== SDH1 (Succinate dehydrogenase [ubiquinone] flavoprotein subunit, mitochondrial), Oryza sativa ==

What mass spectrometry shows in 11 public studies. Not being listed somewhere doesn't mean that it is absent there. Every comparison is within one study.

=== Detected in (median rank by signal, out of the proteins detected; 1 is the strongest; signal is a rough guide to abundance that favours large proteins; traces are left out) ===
leaf (Oryza sativa with Magnaporthe oryzae); #77 of 2300 (1 study)
seedling; #270 of 4200 (1 study)
leaf; #350 of 6200 (7 studies, 180 to 680)
seed; #520 of 6000 (1 study)
shoot (Oryza sativa with Rhizoctonia solani); #550 of 4300 (1 study)
shoot; #580 of 4300 (1 study)
anther; #370 of 1700 (1 study)
leaf (Oryza sativa with Schizotetranychus oryzae); #250 of 510 (1 study)
cultured cells; #530 of 1900 (1 study)

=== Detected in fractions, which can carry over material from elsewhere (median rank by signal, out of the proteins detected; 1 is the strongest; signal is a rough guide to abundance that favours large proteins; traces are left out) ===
shoot, extracellular vesicles (Oryza sativa with Rhizoctonia solani); #990 of 3300 (1 study)

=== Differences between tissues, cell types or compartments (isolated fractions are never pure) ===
seed vs leaf — Oryza sativa — 1.8-fold lower (n=3)